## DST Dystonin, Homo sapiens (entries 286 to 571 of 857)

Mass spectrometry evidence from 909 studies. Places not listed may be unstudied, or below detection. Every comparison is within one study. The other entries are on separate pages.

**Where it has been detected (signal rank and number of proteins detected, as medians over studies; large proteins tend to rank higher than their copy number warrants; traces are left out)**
granulosa cells	no. 1400 of 4000 (4 studies, 300 to 2600)
motor cortex	no. 1200 of 3000 (1 study)
dermal microvascular endothelial cells	no. 1800 of 6700 (2 studies, 65 to 3600)
WI-38 cells	no. 1100 of 2500 (1 study)
RPE1 cells	no. 1400 of 3800 (4 studies, 270 to 1900)
SK-N-SH cells (Homo sapiens with Severe acute respiratory syndrome coronavirus 2)	no. 1500 of 4600 (1 study)
pancreatic islets	no. 1700 of 5800 (2 studies, 740 to 2700)
pelvis bone marrow	no. 1700 of 5500 (1 study)
temporal cortex	no. 1600 of 4800 (2 studies)
HFF-1 cells	no. 1600 of 4700 (4 studies, 430 to 2200)
iPSC-derived midbrain progenitor cells	no. 1900 of 6700 (1 study)
LP-1 cells	no. 2100 of 8100 (1 study)
HMC3 cells	no. 2100 of 8100 (2 studies, 1300 to 2800)
LN-18 cells	no. 1100 of 2300 (1 study)
dermal fibroblasts	no. 1700 of 5300 (10 studies, middle half 1500 to 1900)
SCC61 cells	no. 1300 of 3300 (1 study)
Caco-2 cells (Homo sapiens with Severe acute respiratory syndrome coronavirus 2)	no. 1700 of 5200 (3 studies, 65 to 3400)
HGEK-16 gingival keratinocytes	no. 1300 of 3100 (1 study)
Purkinje cells	no. 1400 of 3400 (1 study)
DU145 cells	no. 1900 of 6200 (2 studies, 1800 to 2000)
tumor	no. 1900 of 6200 (1 study)
ABC-1 cells	no. 1400 of 3300 (1 study)
bone marrow mesenchymal stromal cells	no. 1700 of 4800 (2 studies, 830 to 2500)
intestinal organoid monolayers (Homo sapiens with microbial community)	no. 1900 of 6300 (1 study)
oral squamous cell carcinoma	no. 1600 of 4600 (1 study)
trigeminal ganglion	no. 1100 of 2300 (1 study)
keratinocytes	no. 1500 of 4000 (5 studies, 480 to 2200)
NBL-S cells	no. 1500 of 3900 (1 study)
HUVEC	no. 1900 of 6300 (6 studies, 690 to 3200)
cardiac microtissues	no. 1300 of 2800 (1 study)
SNU-387 cells	no. 2000 of 6300 (2 studies, 910 to 3000)
MCF7 cells	no. 2000 of 6400 (15 studies, middle half 690 to 3000)
MM.1S cells	no. 2000 of 6800 (5 studies, 130 to 3900)
sensorimotor cortex	no. 1400 of 3200 (1 study)
T-REx-293 cells	no. 2100 of 7100 (2 studies, 1800 to 2300)
neural progenitor cells	no. 1700 of 4900 (2 studies, 750 to 2700)
middle temporal gyrus	no. 1400 of 3200 (1 study)
RPTEC/TERT1 cells	no. 1400 of 3300 (2 studies, 1100 to 1800)
HGEK-16 gingival keratinocytes (Homo sapiens with Aggregatibacter aphrophilus with Aggregatibacter actinomycetemcomitans)	no. 1400 of 3300 (1 study)
BLM cells	no. 2200 of 7700 (1 study)
hepatocyte spheroids	no. 1400 of 3100 (2 studies)
triple-negative breast cancer cells	no. 1200 of 2300 (1 study)
A673 cells	no. 1900 of 5900 (2 studies, 1300 to 2600)
SK-HEP-1 cells	no. 1500 of 3600 (1 study)
brain	no. 1700 of 4500 (4 studies, 470 to 1900)
MO3.13 cells	no. 1400 of 3200 (1 study)
intermediate monocytes	no. 1600 of 4100 (1 study)
pluripotent stem cell-derived neurons	no. 1600 of 4100 (1 study)
hippocampal graft (Homo sapiens with Mus musculus)	no. 2200 of 7600 (1 study)
umbilical vein endothelial cells	no. 1900 of 5600 (4 studies, 560 to 3300)
A549 cells (Homo sapiens with Severe acute respiratory syndrome coronavirus 2)	no. 2000 of 6000 (2 studies, 1100 to 2900)
podocytes	no. 1400 of 2900 (1 study)
parietal cortex	no. 1600 of 3700 (1 study)
left ventricle	no. 1800 of 5000 (5 studies, 1400 to 2300)
brain microvascular endothelial cells	no. 1800 of 4900 (5 studies, 1500 to 3000)
lung endothelial cells	no. 2400 of 8500 (1 study)
small airway	no. 1300 of 2600 (1 study)
dentate gyrus	no. 1800 of 4900 (1 study)
SCC-25 cells	no. 1500 of 3300 (1 study)
myotubes	no. 1300 of 2500 (3 studies, 960 to 1400)
liver endothelial cells	no. 2400 of 8400 (1 study)
KM12 cells	no. 2200 of 6700 (1 study)
soleus muscle	no. 1800 of 4700 (2 studies, 1200 to 2400)
pheochromocytoma cells	no. 1600 of 3600 (1 study)
kidney endothelial cells	no. 2500 of 8500 (1 study)
skeletal muscle fibers	no. 1300 of 2400 (3 studies, 610 to 1600)
dermis	no. 1300 of 2300 (3 studies, 450 to 1400)
T2 cells	no. 1800 of 4700 (1 study)
cardiac endothelial cells	no. 2500 of 8400 (1 study)
NLF cells	no. 1600 of 3600 (1 study)
brainstem	no. 1700 of 4000 (1 study)
skin fibroblasts	no. 1700 of 4100 (9 studies, middle half 1300 to 2400)
aortic endothelial cells	no. 2500 of 8600 (1 study)
PANC-1 and stellate cell co-culture	no. 1300 of 2200 (1 study)
cardiac fibroblasts	no. 1400 of 2400 (1 study)
HFE cells	no. 1100 of 1700 (1 study)
brain endothelial cells	no. 2500 of 8500 (1 study)
RH36 cells	no. 1800 of 4300 (1 study)
temporal lobe	no. 1700 of 3800 (1 study)
iPSC-derived midbrain dopaminergic neurons	no. 2300 of 6800 (2 studies, 600 to 4000)
PNT1A cells	no. 2000 of 5300 (1 study)
HFF-1 cells (Homo sapiens with Monkeypox virus)	no. 1500 of 3000 (1 study)
A549 cells	no. 2400 of 7300 (18 studies, middle half 1100 to 3400)
lentoid bodies	no. 2600 of 8700 (1 study)
cerebral organoids	no. 2200 of 6100 (7 studies, 1400 to 2900)
induced hepatocytes	no. 2200 of 5900 (1 study)
HCT116 cells	no. 2200 of 6000 (23 studies, middle half 1100 to 2900)
HAP1 cells	no. 2400 of 7100 (11 studies, middle half 950 to 3300)
MDA-MB-435 cells	no. 1300 of 2000 (1 study)
visceral adipose tissue	no. 1400 of 2300 (1 study)
H226 cells	no. 1600 of 3100 (1 study)
medulla oblongata	no. 1500 of 2900 (1 study)
Flp-In T-REx 293 cells	no. 2600 of 8300 (1 study)
enteroids	no. 2300 of 6300 (1 study)
SKM-1 cells	no. 2200 of 6000 (1 study)
blood outgrowth endothelial cells	no. 2600 of 8300 (1 study)
ES-2 cells	no. 2000 of 4800 (1 study)
2102Ep cells	no. 1700 of 3200 (1 study)
colon cancer cells	no. 2300 of 6100 (1 study)
SK-MEL-2 cells	no. 2400 of 6600 (1 study)
HGEK-16 gingival keratinocytes (Homo sapiens with Aggregatibacter actinomycetemcomitans)	no. 1700 of 3300 (1 study)
HEK293 cells	no. 2500 of 7000 (32 studies, middle half 1500 to 3200)
HSC-6 cells	no. 1700 of 3200 (1 study)
Merkel cell carcinoma xenograft tumor (Homo sapiens with Mus musculus)	no. 3100 of 11000 (1 study)
amnion	no. 1400 of 2100 (1 study)
SQ20B cells	no. 1700 of 3200 (1 study)
PSN1 cells	no. 2800 of 8900 (1 study)
olfactory bulb	no. 1700 of 3300 (1 study)
HT-29 cells	no. 2800 of 8300 (4 studies, 460 to 4700)
CuFi-5 cells	no. 1900 of 3700 (1 study)
bone marrow mesenchymal progenitor cells	no. 1800 of 3500 (1 study)
NCI-H838 cells	no. 1700 of 3100 (1 study)
LGG275 astrocytoma cells	no. 2200 of 5300 (1 study)
HGEK-16 gingival keratinocytes (Homo sapiens with Aggregatibacter aphrophilus)	no. 1800 of 3300 (1 study)
Huh7 cells	no. 2600 of 7400 (9 studies, middle half 1800 to 3400)
BT-474 cells	no. 2400 of 5800 (4 studies, 420 to 4500)
frontal cortex	no. 2000 of 3900 (4 studies, 280 to 2700)
proximal tubular epithelial cells	no. 2500 of 6400 (1 study)
KYSE-270 cells	no. 2900 of 8300 (1 study)
LM3 cells	no. 2300 of 5300 (1 study)
kidney cortex	no. 2500 of 6200 (1 study)
MKN45 cells	no. 1600 of 2400 (1 study)
SK-N-BE(2) cells	no. 2600 of 6600 (2 studies, 470 to 4700)
colon mucosa	no. 2100 of 4200 (3 studies, 1800 to 2100)
induced pluripotent stem cells	no. 2800 of 7700 (13 studies, middle half 1900 to 3700)
nasal mucosa	no. 2000 of 4000 (1 study)
hepatocytes	no. 2300 of 5200 (2 studies, 1900 to 2700)
iPSC-derived cardiac cells	no. 2700 of 6800 (1 study)
Huh1 cells	no. 2500 of 5900 (2 studies, 250 to 4700)
iPS cells	no. 2700 of 7100 (2 studies, 2400 to 3000)
THP-1 cells (Homo sapiens with Semliki Forest virus)	no. 2300 of 4900 (1 study)
OE33 cells	no. 2200 of 4600 (2 studies, 1400 to 3000)
colorectal cancer organoids	no. 2600 of 6200 (1 study)
differentiated neurons	no. 1900 of 3200 (1 study)
AC16 cells	no. 2600 of 6500 (2 studies, 2000 to 3300)
WPMY-1 cells	no. 1800 of 3100 (1 study)
liver	no. 2300 of 5000 (8 studies, middle half 1300 to 3100)
SW1710 cells	no. 1700 of 2500 (1 study)
patient-derived glioblastoma cells	no. 2100 of 4100 (1 study)
kidney	no. 2400 of 5200 (2 studies, 2100 to 2800)
HK-2 cells (Homo sapiens with Severe acute respiratory syndrome coronavirus 2)	no. 2200 of 4300 (1 study)
HepG2 cells	no. 2900 of 7200 (13 studies, middle half 2600 to 3400)
kidney tubulointerstitium	no. 2800 of 6800 (1 study)
internal thoracic artery endothelial cells	no. 1900 of 3000 (1 study)
alveolar type 2 epithelial cells	no. 1700 of 2600 (1 study)
stem cell-derived cerebral organoids	no. 2600 of 5600 (1 study)
colon organoids	no. 2500 of 5400 (2 studies, 1200 to 3800)
DAOY cells	no. 2700 of 5900 (2 studies, 1700 to 3600)
HepAD38 cells	no. 2300 of 4400 (1 study)
A375 cells	no. 2700 of 6000 (8 studies, middle half 1200 to 3000)
iPSC-derived endothelial cells	no. 2900 of 6700 (1 study)
heart	no. 1800 of 2800 (1 study)
RKO cells	no. 2900 of 7000 (5 studies, 690 to 4300)
CD34+ hematopoietic stem/progenitor cells	no. 2900 of 7000 (1 study)
Capan-2 cells	no. 2500 of 4900 (1 study)
coronary artery smooth muscle cells	no. 2200 of 3800 (1 study)
451Lu cells	no. 2300 of 4000 (1 study)
Expi293F cells	no. 2100 of 3400 (1 study)
ML-2 cells	no. 2700 of 5800 (1 study)
EBC-1 cells	no. 3000 of 7100 (1 study)
skin organoid epidermis	no. 3000 of 7100 (1 study)
SK-MEL-147 cells	no. 3300 of 8000 (1 study)
adrenal gland	no. 3000 of 6900 (2 studies, 3000 to 3100)
NB4 cells	no. 2600 of 4900 (2 studies, 2200 to 2900)
SW620 cells	no. 3000 of 6800 (3 studies, 1700 to 3900)
LPS141 cells	no. 3000 of 6600 (1 study)
right atrial appendage	no. 2300 of 3900 (1 study)
THP-1 cells	no. 2700 of 5300 (4 studies, 400 to 4600)
epithelial cells	no. 2000 of 2900 (1 study)
occipital artery	no. 2400 of 4200 (1 study)
macrophages	no. 2300 of 3900 (1 study)
temporal artery	no. 2400 of 4200 (1 study)
H1299 cells	no. 3200 of 7300 (3 studies, 2700 to 3300)
QH cells	no. 2200 of 3500 (1 study)
BT40 cells	no. 2600 of 4600 (1 study)
MelJuSo cells	no. 3100 of 6700 (1 study)
PC-3 cells	no. 3200 of 6900 (7 studies, 650 to 3800)
22Rv1 cells	no. 3000 of 6200 (2 studies, 1500 to 4500)
colon	no. 2500 of 4400 (3 studies, 2500 to 3300)
transplanted colon organoids	no. 2600 of 4700 (1 study)
HEK293T cells	no. 3200 of 7000 (23 studies, middle half 1500 to 4000)
NCI-H1975 cells	no. 2900 of 5500 (2 studies, 2100 to 3700)
lung tumor	no. 2900 of 5700 (4 studies, 2000 to 4400)
SK-MEL-239 cells	no. 2700 of 4700 (1 study)
coronary artery endothelial cells	no. 2700 of 4800 (2 studies, 2500 to 2900)
SCC13 cells	no. 2600 of 4400 (1 study)
colorectal tumor	no. 3500 of 8000 (2 studies, 3500 to 3600)
iPSC-derived dopaminergic neurons	no. 3700 of 8800 (1 study)
breast	no. 2500 of 3900 (4 studies, 640 to 4600)
AML cells	no. 3000 of 5700 (1 study)
liver metastasis	no. 3400 of 7000 (1 study)
HUVEC-CS cells	no. 3100 of 5900 (1 study)
NCI-H1650 cells	no. 2300 of 3300 (1 study)
UT-7 cells	no. 3100 of 5900 (1 study)
BeWo b30 cells	no. 2600 of 4000 (1 study)
A375R cells	no. 3100 of 5600 (1 study)
myocardium	no. 3200 of 6000 (1 study)
LNCaP cells	no. 3200 of 6000 (1 study)
neural stem cells	no. 3800 of 8400 (2 studies, 3500 to 4100)
DLD-1 cells	no. 4000 of 8900 (3 studies, 3200 to 5300)
diffuse intrinsic pontine glioma cells	no. 2700 of 4100 (1 study)
CHME3 cells	no. 2600 of 3800 (1 study)
intracellular in epithelial cells (Pseudomonas aeruginosa with Homo sapiens)	no. 2700 of 4200 (1 study)
SW480 cells	no. 3400 of 6500 (5 studies, 1300 to 4400)
colon goblet cells	no. 3500 of 6800 (1 study)
HFF cells infected with parasites (Toxoplasma gondii with Homo sapiens)	no. 2700 of 4000 (1 study)
iPSC-derived macrophages	no. 4100 of 9100 (1 study)
KURAMOCHI cells	no. 3100 of 5100 (1 study)
trophectoderm-like cells	no. 4000 of 8600 (1 study)
BE(2)-C cells	no. 3700 of 7400 (1 study)
exocrine pancreas	no. 3300 of 5800 (2 studies, 2600 to 4100)
PLB-985 cells	no. 3300 of 5900 (1 study)
EGI-1 cells	no. 3300 of 5800 (1 study)
HEL92.1.7 cells	no. 3400 of 5800 (1 study)
VL-17A cells	no. 3500 of 6100 (1 study)
peripheral blood mononuclear cells	no. 3600 of 6300 (1 study)
HMy2.C1R cells	no. 4000 of 7700 (1 study)
A431 cells	no. 4100 of 8000 (2 studies, 2800 to 5300)
breast tumor	no. 3200 of 5000 (2 studies, 2100 to 4300)
H441 cells	no. 4000 of 7700 (2 studies, 3300 to 4800)
iPSC-derived retinal pigment epithelium	no. 4000 of 7600 (1 study)
prostate cancer organoids	no. 3900 of 7100 (1 study)
NT2-D1 cells	no. 3200 of 4800 (1 study)
CaOV3 cells	no. 3300 of 5000 (1 study)
pancreatic stroma	no. 3400 of 5300 (1 study)
urinary bladder	no. 3200 of 4600 (1 study)
JHOC-5 cells	no. 3900 of 6900 (2 studies, 3300 to 4600)
RS4;11 cells	no. 3600 of 5800 (1 study)
patient-derived tumoroids	no. 3900 of 6600 (1 study)
MEG-01 cells	no. 4100 of 7300 (2 studies, 3900 to 4300)
ovarian tumor	no. 4100 of 7300 (3 studies, 4100 to 4300)
NIH:OVCAR-3 cells	no. 3400 of 4900 (1 study)
ME-1 cells	no. 3700 of 5800 (1 study)
TEX cells	no. 4000 of 6800 (1 study)
OCI-AML2 cells	no. 3800 of 6100 (1 study)
IMR-90 cells	no. 4300 of 7500 (1 study)
AGS cells	no. 4000 of 6400 (2 studies, 3600 to 4300)
peripheral blood leukemia cells	no. 3700 of 5600 (3 studies, 3700 to 3800)
OCI-AML5 cells	no. 3900 of 5900 (1 study)
HEK293T cells (Homo sapiens with Severe acute respiratory syndrome coronavirus 2)	no. 3600 of 5200 (1 study)
prostate cancer cells	no. 5000 of 9600 (1 study)
EOL-1 cells	no. 3900 of 5900 (1 study)
iPSC-derived cardiomyocytes	no. 4100 of 6400 (4 studies, 3300 to 5400)
Mono-Mac-6 cells	no. 4000 of 6000 (1 study)
Kasumi-1 cells	no. 4000 of 5900 (1 study)
T-ALL cells	no. 4500 of 7500 (1 study)
A2780 cells	no. 4200 of 6300 (2 studies, 3200 to 5200)
choroid plexus organoids	no. 4200 of 6300 (1 study)
KM12C cells	no. 4300 of 6800 (1 study)
Ewing sarcoma cells	no. 4500 of 7300 (1 study)
Jurkat cells	no. 4300 of 6500 (3 studies, 780 to 4500)
OCI-Ly1 cells	no. 4800 of 7900 (1 study)
TT cells	no. 4800 of 8100 (1 study)
thoracic aorta	no. 4500 of 6800 (1 study)
hESC-derived organoids	no. 4600 of 7200 (1 study)
QBI-293 cells	no. 4600 of 7000 (1 study)
NCI-H660 cells	no. 6000 of 9500 (1 study)

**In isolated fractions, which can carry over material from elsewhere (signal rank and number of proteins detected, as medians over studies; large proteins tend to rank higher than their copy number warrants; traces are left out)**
fibroblasts, organelles (Homo sapiens with Murine respirovirus)	no. 19 of 6700 (1 study)
fibroblasts, organelles	no. 21 of 6700 (1 study)
fibroblasts, nucleus (Homo sapiens with Murine respirovirus)	no. 26 of 6600 (1 study)
fibroblasts, nucleus	no. 26 of 6600 (1 study)
fibroblasts, cytosol	no. 25 of 6100 (1 study)
fibroblasts, cytosol (Homo sapiens with Murine respirovirus)	no. 27 of 5900 (1 study)
OVCAR-8 cells, cell surface	no. 26 of 1300 (1 study)
spinal cord, synaptoneurosomes	no. 58 of 5500 (1 study)
cerebral cortex, synaptoneurosomes	no. 61 of 5400 (1 study)
MDA-MB-231 cells, sheddome supernatant	no. 48 of 2100 (1 study)
H522 cells, culture medium	no. 48 of 1300 (1 study)
keratinocytes, integrin adhesion complexes	no. 60 of 1500 (1 study)
myotubes, culture medium	no. 85 of 2500 (1 study)
Huh7 cells, nucleus	no. 140 of 4200 (1 study)
frontal cortex, extracellular matrix	no. 67 of 900 (1 study)
RPE1 cells, DNA-protein cross-links	no. 110 of 2200 (1 study)
T47D cells, mitochondria	no. 110 of 2100 (1 study)
angular gyrus, sarkosyl-insoluble fraction	no. 210 of 7500 (1 study)
MDA-MB-231 cells, mitochondria	no. 130 of 2100 (1 study)
MCF-12F cells, mitochondria	no. 140 of 2100 (1 study)
skin, soluble ECM extract	no. 81 of 700 (1 study)
red blood cells, membrane vesicles	no. 76 of 410 (1 study)
U2OS cells, microtubule-enriched residue	no. 200 of 2800 (1 study)
H69AR cells, membranes	no. 110 of 830 (1 study)
H1299 cells, extracellular vesicles	no. 100 of 640 (1 study)
Huh7 cells, cytoplasm	no. 320 of 5700 (1 study)
red blood cells, membranes	no. 91 of 440 (1 study)
brain, total lysate	no. 160 of 1100 (1 study)
HBEC34-KT cells, culture medium	no. 340 of 5000 (1 study)